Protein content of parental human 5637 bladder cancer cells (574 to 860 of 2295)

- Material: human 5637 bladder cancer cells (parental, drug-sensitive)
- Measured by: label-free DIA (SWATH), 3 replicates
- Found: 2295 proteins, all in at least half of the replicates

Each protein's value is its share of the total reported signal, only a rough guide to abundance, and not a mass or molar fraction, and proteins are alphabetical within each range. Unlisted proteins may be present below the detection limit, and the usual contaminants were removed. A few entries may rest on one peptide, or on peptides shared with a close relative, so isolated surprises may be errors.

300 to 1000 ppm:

| gene | protein |
| --- | --- |
| AARSD1 | Alanyl-tRNA editing protein Aarsd1 |
| ACO2 | Aconitate hydratase, mitochondrial |
| AIMP2 | Aminoacyl tRNA synthase complex-interacting multifunctional protein 2 |
| AK2 | Adenylate kinase 2, mitochondrial |
| AKR1C2 | Aldo-keto reductase family 1 member C2 |
| AKR7A2 | Aflatoxin B1 aldehyde reductase member 2 |
| ALYREF | THO complex subunit 4 |
| ANP32E | Acidic leucine-rich nuclear phosphoprotein 32 family member E |
| ANXA4 | Annexin A4 |
| AP3M1 | AP-3 complex subunit mu-1 |
| APOL1 | Apolipoprotein L1 |
| APP | Amyloid-beta precursor protein |
| ARCN1 | Coatomer subunit delta |
| ARFGAP2 | ADP-ribosylation factor GTPase-activating protein 2 |
| ATXN2L | Ataxin-2-like protein |
| BAG6 | Large proline-rich protein BAG6 |
| BICD2 | Protein bicaudal D homolog 2 |
| C11orf54 | Ester hydrolase C11orf54 |
| C12orf57 | Protein C10 |
| C1orf122 | Uncharacterized protein C1orf122 |
| CACYBP | Calcyclin-binding protein |
| CAPZB | F-actin-capping protein subunit beta |
| CARM1 | Histone-arginine methyltransferase CARM1 |
| CCDC124 | Coiled-coil domain-containing protein 124 |
| CD44 | CD44 antigen |
| CDC26 | Anaphase-promoting complex subunit CDC26 |
| CDV3 | Protein CDV3 homolog |
| CEACAM8 | Cell adhesion molecule CEACAM8 |
| CFDP1 | Craniofacial development protein 1 |
| CHCHD3 | MICOS complex subunit MIC19 |
| CHMP4B | Charged multivesicular body protein 4b |
| CHORDC1 | Cysteine and histidine-rich domain-containing protein 1 |
| CNOT2 | CCR4-NOT transcription complex subunit 2 |
| COPS6 | COP9 signalosome complex subunit 6 |
| CORO2A | Coronin-2A |
| CREG1 | Protein CREG1 |
| CRIP2 | Cysteine-rich protein 2 |
| CRK | Adapter molecule crk |
| CTNND1 | Catenin delta-1 |
| CUSTOS | Protein CUSTOS |
| DANCR | Putative uncharacterized protein DANCR |
| DBNL | Drebrin-like protein |
| DCTD | Deoxycytidylate deaminase |
| DDAH2 | Putative hydrolase DDAH2 |
| DNM1L | Dynamin-1-like protein |
| DPYSL2 | Dihydropyrimidinase-related protein 2 |
| DPYSL3 | Dihydropyrimidinase-related protein 3 |
| DSP | Desmoplakin |
| DTD1 | D-aminoacyl-tRNA deacylase 1 |
| EIF3B | Eukaryotic translation initiation factor 3 subunit B |
| EIF3D | Eukaryotic translation initiation factor 3 subunit D |
| ERLIN2 | Erlin-2 |
| EXOSC2 | Exosome complex component RRP4 |
| FBLIM1 | Filamin-binding LIM protein 1 |
| G3BP1 | Ras GTPase-activating protein-binding protein 1 |
| G6PD | Glucose-6-phosphate 1-dehydrogenase |
| GET3 | ATPase GET3 |
| GLRX | Glutaredoxin-1 |
| GPI | Glucose-6-phosphate isomerase |
| GRWD1 | Glutamate-rich WD repeat-containing protein 1 |
| GTF3C5 | General transcription factor 3C polypeptide 5 |
| H1-5 | Histone H1.5 |
| HGS | Hepatocyte growth factor-regulated tyrosine kinase substrate |
| HMGA1 | High mobility group protein HMG-I/HMG-Y |
| HNRNPD | Heterogeneous nuclear ribonucleoprotein D0 |
| HNRNPF | Heterogeneous nuclear ribonucleoprotein F |
| HRG | Histidine-rich glycoprotein |
| HSPA9 | Stress-70 protein, mitochondrial |
| HYOU1 | Hypoxia up-regulated protein 1 |
| IGF2 | Insulin-like growth factor 2 |
| IGF2BP2 | Insulin-like growth factor 2 mRNA-binding protein 2 |
| ILKAP | Integrin-linked kinase-associated serine/threonine phosphatase 2C |
| IMPA1 | Inositol monophosphatase 1 |
| ISY1 | Pre-mRNA-splicing factor ISY1 homolog |
| ITGA3 | Integrin alpha-3 |
| KDM1A | Lysine-specific histone demethylase 1A |
| KLF5 | Krueppel-like factor 5 |
| KPNA3 | Importin subunit alpha-4 |
| LAD1 | Ladinin-1 |
| LMNB2 | Lamin-B2 |
| LRRC40 | Leucine-rich repeat-containing protein 40 |
| LSS | Lanosterol synthase |
| LUC7L2 | Putative RNA-binding protein Luc7-like 2 |
| MAP2K1 | Dual specificity mitogen-activated protein kinase kinase 1 |
| MCM2 | DNA replication licensing factor MCM2 |
| MCM4 | DNA replication licensing factor MCM4 |
| MDK | Midkine |
| MMP14 | Matrix metalloproteinase-14 |
| MOV10 | Helicase MOV-10 |
| MRFAP1 | MORF4 family-associated protein 1 |
| MTPN | Myotrophin |
| MTREX | Exosome RNA helicase MTR4 |
| MYH9 | Myosin-9 |
| NAP1L4 | Nucleosome assembly protein 1-like 4 |
| NASP | Nuclear autoantigenic sperm protein |
| NAXE | NAD(P)H-hydrate epimerase |
| NELFB | Negative elongation factor B |
| NOL6 | Nucleolar protein 6 |
| NUP43 | Nucleoporin Nup43 |
| OLA1 | Obg-like ATPase 1 |
| PAAF1 | Proteasomal ATPase-associated factor 1 |
| PAK2 | Serine/threonine-protein kinase PAK 2 |
| PGD | 6-phosphogluconate dehydrogenase, decarboxylating |
| PLCB3 | 1-phosphatidylinositol 4,5-bisphosphate phosphodiesterase beta-3 |
| PLEC | Plectin |
| PNN | Pinin |
| PNP | Purine nucleoside phosphorylase |
| PPM1G | Protein phosphatase 1G |
| PPP1CB | Serine/threonine-protein phosphatase PP1-beta catalytic subunit |
| PPP1CC | Serine/threonine-protein phosphatase PP1-gamma catalytic subunit |
| PPP2R2A | Serine/threonine-protein phosphatase 2A 55 kDa regulatory subunit B alpha isoform |
| PPP3CA | Protein phosphatase 3 catalytic subunit alpha |
| PRDX6 | Peroxiredoxin-6 |
| PRPF38A | Pre-mRNA-splicing factor 38A |
| PRPF40A | Pre-mRNA-processing factor 40 homolog A |
| PSAP | Prosaposin |
| PSMA6 | Proteasome subunit alpha type-6 |
| PSMD4 | 26S proteasome non-ATPase regulatory subunit 4 |
| PSMD9 | 26S proteasome non-ATPase regulatory subunit 9 |
| PTPRK | Receptor-type tyrosine-protein phosphatase kappa |
| PTRHD1 | Putative peptidyl-tRNA hydrolase PTRHD1 |
| PXN | Paxillin |
| RAB1A | Ras-related protein Rab-1A |
| RAB5C | Ras-related protein Rab-5C |
| RANBP3 | Ran-binding protein 3 |
| REXO2 | Oligoribonuclease, mitochondrial |
| RPL10A | Large ribosomal subunit protein uL1 |
| RPL28 | Large ribosomal subunit protein eL28 |
| RPL35 | Large ribosomal subunit protein uL29 |
| RPS13 | Small ribosomal subunit protein uS15 |
| RPS17 | Small ribosomal subunit protein eS17 |
| RPS27A | Ubiquitin-ribosomal protein eS31 fusion protein |
| RPS6KB1 | Ribosomal protein S6 kinase beta-1 |
| RPS9 | Small ribosomal subunit protein uS4 |
| S100A13 | Protein S100-A13 |
| S100A16 | Protein S100-A16 |
| SAR1A | Small COPII coat GTPase SAR1A |
| SCAMP2 | Secretory carrier-associated membrane protein 2 |
| SEC13 | Protein SEC13 homolog |
| SEH1L | Nucleoporin SEH1 |
| SFN | 14-3-3 protein sigma |
| SHMT2 | Serine hydroxymethyltransferase, mitochondrial |
| SLC25A6 | ADP/ATP translocase 3 |
| SLC4A1AP | Kanadaptin |
| SNX3 | Sorting nexin-3 |
| SQSTM1 | Sequestosome-1 |
| SRP72 | Signal recognition particle subunit SRP72 |
| SRSF11 | Serine/arginine-rich splicing factor 11 |
| SRSF5 | Serine/arginine-rich splicing factor 5 |
| STAMBP | STAM-binding protein |
| STK24 | Serine/threonine-protein kinase 24 |
| SUCLG1 | Succinate--CoA ligase [ADP/GDP-forming] subunit alpha, mitochondrial |
| SUPT4H1 | Transcription elongation factor SPT4 |
| TAF10 | Transcription initiation factor TFIID subunit 10 |
| TALDO1 | Transaldolase |
| TBL1XR1 | F-box-like/WD repeat-containing protein TBL1XR1 |
| TIMM13 | Mitochondrial import inner membrane translocase subunit Tim13 |
| TNKS1BP1 | 182 kDa tankyrase-1-binding protein |
| TPD52 | Tumor protein D52 |
| TRA2A | Transformer-2 protein homolog alpha |
| TRIM28 | Transcription intermediary factor 1-beta |
| TRIM29 | Tripartite motif-containing protein 29 |
| TTC1 | Tetratricopeptide repeat protein 1 |
| UBA2 | SUMO-activating enzyme subunit 2 |
| UBA5 | Ubiquitin-like modifier-activating enzyme 5 |
| UBAP2 | Ubiquitin-associated protein 2 |
| UBE2B | Ubiquitin-conjugating enzyme E2 B |
| UBE2T | Ubiquitin-conjugating enzyme E2 T |
| UBR7 | Putative E3 ubiquitin-protein ligase UBR7 |
| UBTF | Nucleolar transcription factor 1 |
| UFC1 | Ubiquitin-fold modifier-conjugating enzyme 1 |
| UNC45A | Protein unc-45 homolog A |
| UPF1 | Regulator of nonsense transcripts 1 |
| UTP18 | U3 small nucleolar RNA-associated protein 18 homolog |
| VARS1 | Valine--tRNA ligase |
| VPS35 | Vacuolar protein sorting-associated protein 35 |
| WARS1 | Tryptophan--tRNA ligase, cytoplasmic |
| WBP11 | WW domain-binding protein 11 |
| YWHAB | 14-3-3 protein beta/alpha |
| YWHAE | 14-3-3 protein epsilon |
| ZW10 | Centromere/kinetochore protein zw10 homolog |

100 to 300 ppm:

| gene | description |
| --- | --- |
| AARS1 | Alanine--tRNA ligase, cytoplasmic |
| ABCE1 | ATP-binding cassette sub-family E member 1 |
| ACLY | ATP-citrate synthase |
| AGR2 | Anterior gradient protein 2 homolog |
| ANP32A | Acidic leucine-rich nuclear phosphoprotein 32 family member A |
| AP1S1 | AP-1 complex subunit sigma-1A |
| APEH | Acylamino-acid-releasing enzyme |
| ARAP1 | Arf-GAP with Rho-GAP domain, ANK repeat and PH domain-containing protein 1 |
| ARL3 | ADP-ribosylation factor-like protein 3 |
| ASCC2 | Activating signal cointegrator 1 complex subunit 2 |
| CAD | Multifunctional protein CAD |
| CAPNS1 | Calpain small subunit 1 |
| CBFB | Core-binding factor subunit beta |
| CCT5 | T-complex protein 1 subunit epsilon |
| CIT | Citron Rho-interacting kinase |
| CLIC4 | Chloride intracellular channel protein 4 |
| CMBL | Carboxymethylenebutenolidase homolog |
| CNTN1 | Contactin-1 |
| COX4I1 | Cytochrome c oxidase subunit 4 isoform 1, mitochondrial |
| CTSZ | Cathepsin Z |
| DBR1 | Lariat debranching enzyme |
| DDB1 | DNA damage-binding protein 1 |
| DDX1 | ATP-dependent RNA helicase DDX1 |
| DDX6 | Probable ATP-dependent RNA helicase DDX6 |
| DNAJA2 | DnaJ homolog subfamily A member 2 |
| DNAJB11 | DnaJ homolog subfamily B member 11 |
| DPP4 | Dipeptidyl peptidase 4 |
| DYNC1LI2 | Cytoplasmic dynein 1 light intermediate chain 2 |
| EIF3L | Eukaryotic translation initiation factor 3 subunit L |
| EIF4B | Eukaryotic translation initiation factor 4B |
| EMC2 | ER membrane protein complex subunit 2 |
| EMG1 | Ribosomal RNA small subunit methyltransferase NEP1 |
| ENAH | Protein enabled homolog |
| EPPK1 | Epiplakin |
| FDPS | Farnesyl pyrophosphate synthase |
| FHL2 | Four and a half LIM domains protein 2 |
| G3BP2 | Ras GTPase-activating protein-binding protein 2 |
| GARS1 | Glycine--tRNA ligase |
| GDI2 | Rab GDP dissociation inhibitor beta |
| GLO1 | Lactoylglutathione lyase |
| GNB1 | Guanine nucleotide-binding protein G(I)/G(S)/G(T) subunit beta-1 |
| GORASP2 | Golgi reassembly-stacking protein 2 |
| GOSR1 | Golgi SNAP receptor complex member 1 |
| GPX4 | Phospholipid hydroperoxide glutathione peroxidase GPX4 |
| HADHB | Trifunctional enzyme subunit beta, mitochondrial |
| HARS1 | Histidine--tRNA ligase, cytoplasmic |
| HDLBP | Vigilin |
| HEBP2 | Heme-binding protein 2 |
| IMPDH2 | Inosine-5'-monophosphate dehydrogenase 2 |
| IQGAP1 | Ras GTPase-activating-like protein IQGAP1 |
| ITGB4 | Integrin beta-4 |
| ITPA | Inosine triphosphate pyrophosphatase |
| L1RE1 | LINE-1 retrotransposable element ORF1 protein |
| LACTB2 | Endoribonuclease LACTB2 |
| LAMB3 | Laminin subunit beta-3 |
| LAMTOR3 | Ragulator complex protein LAMTOR3 |
| LCP1 | Plastin-2 |
| LSM2 | U6 snRNA-associated Sm-like protein LSm2 |
| LUZP1 | Leucine zipper protein 1 |
| MBNL1 | Muscleblind-like protein 1 |
| MCM3 | DNA replication licensing factor MCM3 |
| MCRIP1 | Mapk-regulated corepressor-interacting protein 1 |
| MIX23 | Protein MIX23 |
| MRPL12 | Large ribosomal subunit protein bL12m |
| MTX1 | Metaxin-1 |
| MYG1 | MYG1 exonuclease |
| NCL | Nucleolin |
| NDRG2 | Protein NDRG2 |
| NDUFS6 | NADH dehydrogenase [ubiquinone] iron-sulfur protein 6, mitochondrial |
| NECAP2 | Adaptin ear-binding coat-associated protein 2 |
| NQO1 | NAD(P)H dehydrogenase [quinone] 1 |
| PDHB | Pyruvate dehydrogenase E1 component subunit beta, mitochondrial |
| PELP1 | Proline-, glutamic acid- and leucine-rich protein 1 |
| PGAM1 | Phosphoglycerate mutase 1 |
| PSMA7 | Proteasome subunit alpha type-7 |
| PSMB5 | Proteasome subunit beta type-5 |
| PSMC4 | 26S proteasome regulatory subunit 6B |
| PSMD14 | 26S proteasome non-ATPase regulatory subunit 14 |
| PTBP3 | Polypyrimidine tract-binding protein 3 |
| RAD23B | UV excision repair protein RAD23 homolog B |
| RNF114 | E3 ubiquitin-protein ligase RNF114 |
| RPS16 | Small ribosomal subunit protein uS9 |
| RSL1D1 | Ribosomal L1 domain-containing protein 1 |
| RTCA | RNA 3'-terminal phosphate cyclase |
| RTRAF | RNA transcription, translation and transport factor protein |
| SEC23B | Protein transport protein Sec23B |
| SF3A3 | Splicing factor 3A subunit 3 |
| SF3B2 | Splicing factor 3B subunit 2 |
| SH3BGRL3 | SH3 domain-binding glutamic acid-rich-like protein 3 |
| SNRNP40 | U5 small nuclear ribonucleoprotein 40 kDa protein |
| SNW1 | SNW domain-containing protein 1 |
| SORD | Sorbitol dehydrogenase |
| SRRM2 | Serine/arginine repetitive matrix protein 2 |
| SSBP1 | Single-stranded DNA-binding protein, mitochondrial |
| TAGLN2 | Transgelin-2 |
| TCERG1 | Transcription elongation regulator 1 |
| TLN1 | Talin-1 |
| TPM4 | Tropomyosin alpha-4 chain |
| TUBA4A | Tubulin alpha-4A chain |
| UBE2K | Ubiquitin-conjugating enzyme E2 K |
| UQCRH | Cytochrome b-c1 complex subunit 6, mitochondrial |
| VCL | Vinculin |
| WDR77 | Methylosome protein WDR77 |
| YWHAH | 14-3-3 protein eta |
| ZC3H15 | Zinc finger CCCH domain-containing protein 15 |
| ZC3H4 | Zinc finger CCCH domain-containing protein 4 |